Protein Shroom4 (SHROOM4), Homo sapiens [Q9ULL8]

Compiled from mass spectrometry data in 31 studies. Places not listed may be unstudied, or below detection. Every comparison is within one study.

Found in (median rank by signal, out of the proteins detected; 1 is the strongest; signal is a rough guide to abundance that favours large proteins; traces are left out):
* lung microvascular endothelial cells [#1100 of 4600 (1 study)]
* dermal microvascular endothelial cells [#1600 of 6500 (1 study)]
* cardiac endothelial cells [#2800 of 8400 (1 study)]
* blood outgrowth endothelial cells [#2800 of 8300 (1 study)]
* lung endothelial cells [#2900 of 8500 (1 study)]
* aortic endothelial cells [#2700 of 6100 (2 studies, 2200 to 3100)]
* brain endothelial cells [#3100 of 8500 (1 study)]
* kidney endothelial cells [#3100 of 8500 (1 study)]
* endothelial colony forming cells [#3200 of 8300 (1 study)]
* liver endothelial cells [#3300 of 8400 (1 study)]
* blood platelets [#2300 of 3700 (2 studies, 2200 to 2400)]
* HUVEC [#3300 of 7500 (4 studies, 2900 to 5900)]
* WM239A cells [#3300 of 7200 (1 study)]
* liver sinusoidal endothelial cells [#3300 of 6800 (1 study)]
* dermal lymphatic endothelial cells [#2800 of 4600 (1 study)]
* brain microvascular endothelial cells [#3600 of 6500 (2 studies, 3100 to 4100)]
* melanoma cells [#3900 of 7400 (1 study)]
* prostate cancer cells [#4800 of 9600 (1 study)]
* head and neck squamous cell carcinoma tumor [#4800 of 9200 (1 study)]
* SW480 cells [#4400 of 7900 (1 study)]
* low-grade serous ovarian carcinoma cell lines [#3700 of 5500 (1 study)]
* SW620 cells [#4600 of 7900 (1 study)]
* iPSC-derived endothelial cells [#4400 of 6700 (1 study)]
* foreskin fibroblasts [#5200 of 9000 (1 study)]
* placenta barrier model [#5000 of 7200 (1 study)]
* renal proximal tubular epithelial cells [#5200 of 7500 (1 study)]
* renal proximal tubular epithelial cells (Homo sapiens with BK polyomavirus) [#5200 of 7500 (1 study)]
* lentoid bodies [#5900 of 8700 (1 study)]

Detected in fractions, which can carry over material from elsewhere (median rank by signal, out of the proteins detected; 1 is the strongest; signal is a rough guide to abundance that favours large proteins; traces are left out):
* angular gyrus, sarkosyl-insoluble fraction [#890 of 4000 (1 study)]

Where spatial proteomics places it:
* cytosol [NCI-H2009 cells, NCI-H727 cells]

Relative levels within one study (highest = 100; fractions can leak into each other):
* HUVEC 100, iPSC-derived endothelial cells 24

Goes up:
* human iPSC-derived endothelial cells vs human induced pluripotent stem cells | iPSC-derived endothelial cells (day 21) vs undifferentiated iPSCs | quantified only in iEC (n=3)

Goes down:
* adrenal gland tissue from children | adrenocortical tumour vs normal adrenal tissue | 6.3-fold (n=32)
* lysosomes isolated by Lyso-IP from human K562 CRISPRi cells (total lysosomal extract) | MYLIP knockdown vs non-targeting control | 1.6-fold (n=3)
* lysosomes isolated by Lyso-IP from human K562 CRISPRi cells (total lysosomal extract) | ATP6V1E1 knockdown vs non-targeting control | 2.5-fold (n=3)
* human UM-Chor1 chordoma cells expressing Cas9 | TBXT-inhibiting DARPin D4 vs control DARPin E3_5, both with non-targeting sgRNA | 2.1-fold (n=3)
* human UM-Chor1 chordoma cells expressing Cas9 | TBXT-inhibiting DARPin D4 vs control DARPin E3_5, both with IGFBP3 knockout | 2.3-fold (n=3)

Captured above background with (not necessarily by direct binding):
* anti-EZH2 pull-downs from human DIPG007 diffuse midline glioma cells vs anti-IgG control pull-downs from human DIPG007 diffuse midline glioma cells | EZH2 pull-down vs IgG control | quantified only in EZH2 IP (n=3)

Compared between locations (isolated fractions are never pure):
* Homo sapiens | immortalized HCMEC/D3 cells vs primary HBMVEC | 17-fold lower (n=3)
* Homo sapiens | HUVECs vs iPSCs | quantified only in HUVEC (n=3)

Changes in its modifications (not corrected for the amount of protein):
* S1059 phosphorylation (Q9ULL8): human HaCaT cells | 10% serum (10 min) vs untreated | 3.5-fold higher (n=4)
* S299 phosphorylation (Q9ULL8): human HaCaT cells | 10% serum (10 min) vs untreated | 11-fold higher (n=4)
* S378 phosphorylation (Q9ULL8): washed blood platelets from healthy adult volunteers | CRP-XL (10 µg/ml, 5 min) vs resting | 1.8-fold higher (n=5)
* S378 phosphorylation (Q9ULL8): human HaCaT cells | 10% serum (10 min) vs untreated | 17-fold higher (n=4)
* S664 phosphorylation (Q9ULL8): human HaCaT cells | 10% serum (10 min) vs untreated | 2.1-fold lower (n=4)
* S664 and/or S665 phosphorylation (Q9ULL8): differentiated human SGBS adipocytes at day 12 | 2 µM rosiglitazone vs solvent control | 6-fold lower (n=4)
* S664 and/or S665 phosphorylation (Q9ULL8): differentiated human SGBS adipocytes at day 12 vs human SGBS preadipocytes | differentiated adipocytes (solvent) vs preadipocytes | 3.8-fold higher (n=4)
* S729 phosphorylation (Q9ULL8): human cardiac myocytes (HCM) in culture | 10% serum (10 min) vs untreated | 2.1-fold lower (n=4)